rpoE DNA-directed RNA polymerase subunit delta in Bacillus subtilis [P12464]

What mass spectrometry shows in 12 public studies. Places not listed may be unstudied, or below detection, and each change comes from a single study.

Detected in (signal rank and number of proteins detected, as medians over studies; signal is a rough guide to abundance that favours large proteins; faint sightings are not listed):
  spores and germinating cells | no. 160 of 1500 (1 study)
  pellicle biofilm | no. 310 of 2500 (1 study)
  spores | no. 310 of 1500 (2 studies, 250 to 370)
  cultured cells | no. 550 of 1700 (7 studies, 150 to 1100)

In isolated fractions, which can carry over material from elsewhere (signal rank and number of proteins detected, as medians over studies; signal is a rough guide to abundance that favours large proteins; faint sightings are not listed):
  cultured cells, soluble fraction | no. 180 of 1700 (1 study)
  cultured cells, cytosol | no. 190 of 1100 (1 study)

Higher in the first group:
  ymcA deletion vs wild type, late exponential phase [Bacillus subtilis 168 cells grown in LB]: 2.4x (n=4)

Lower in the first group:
  75 g/L surfactin (10 min) vs untreated [Bacillus subtilis strain 168 (KM0) cells grown in mineral salt medium]: 1.8x (n=3)
  transition phase vs late exponential phase, ymcA deletion [Bacillus subtilis 168 cells grown in LB]: 1.6x (n=4)
  transition phase vs late exponential phase, (p)ppGpp0 mutant [Bacillus subtilis 168 cells grown in LB]: 1.6x (n=4)
  20 h vs 8 h of biofilm growth [pellicle biofilm of Bacillus subtilis NCIB 3610]: 2.7x (n=3)
  32 h vs 8 h of biofilm growth [pellicle biofilm of Bacillus subtilis NCIB 3610]: 2.3x (n=3)